CTTN – Cortactin, Sus scrofa [A0A287BKR0]

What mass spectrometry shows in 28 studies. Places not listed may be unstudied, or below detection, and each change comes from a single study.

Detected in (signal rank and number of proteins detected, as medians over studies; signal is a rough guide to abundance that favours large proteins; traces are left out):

  pancreatic ductal organoids; rank 500 of 8300 (1 study)
  endometrium; rank 510 of 5100 (1 study)
  lung; rank 460 of 4200 (2 studies, 370 to 560)
  glomerulus; rank 280 of 1400 (1 study)
  kidney; rank 460 of 3300 (1 study)
  skeletal muscle; rank 240 of 780 (1 study)
  lung lower lobe; rank 500 of 3200 (1 study)
  lung upper lobe; rank 490 of 2900 (1 study)
  cerebral cortex; rank 620 of 4600 (1 study)
  anterior pituitary cells; rank 830 of 6400 (1 study)
  lung; rank 780 of 4600 (1 study)
  duodenum; rank 760 of 3500 (1 study)
  caudate nucleus; rank 1000 of 5100 (1 study)
  airway leukocytes; rank 730 of 2400 (1 study)
  longissimus dorsi muscle; rank 1100 of 5100 (1 study)
  pancreas; rank 1200 of 6500 (2 studies, 1100 to 1300)
  heart; rank 980 of 2400 (1 study)
  jejunum; rank 1300 of 3500 (1 study)
  liver; rank 1400 of 3700 (2 studies, 1300 to 1400)
  stomach pylorus; rank 1300 of 3000 (1 study)
  skeletal muscle; rank 1400 of 3000 (1 study)
  IPEC-J2 cells (Sus scrofa with Salmonella enterica); rank 1200 of 2100 (1 study)
  pituitary gland; rank 2000 of 6400 (1 study)
  heart left ventricle; rank 1300 of 2400 (2 studies, 720 to 1800)
  cecum; rank 1600 of 3500 (1 study)
  IPEC-J2 cells; rank 1300 of 2000 (1 study)
  distal colon; rank 1800 of 3200 (1 study)
  breast; rank 1500 of 2200 (1 study)
  ileum; rank 1900 of 3300 (1 study)

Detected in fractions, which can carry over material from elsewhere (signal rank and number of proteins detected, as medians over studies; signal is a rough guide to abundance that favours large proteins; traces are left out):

  small intestine, decellularized extracellular matrix; rank 180 of 730 (1 study)
  seminal plasma, extracellular vesicles; rank 400 of 1700 (3 studies, 200 to 480)

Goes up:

  Duchenne muscular dystrophy model (DMD exon 52 deletion) vs wild type — skeletal muscle (tibialis cranialis) of 3.5-month-old pigs — 1.9x (n=3)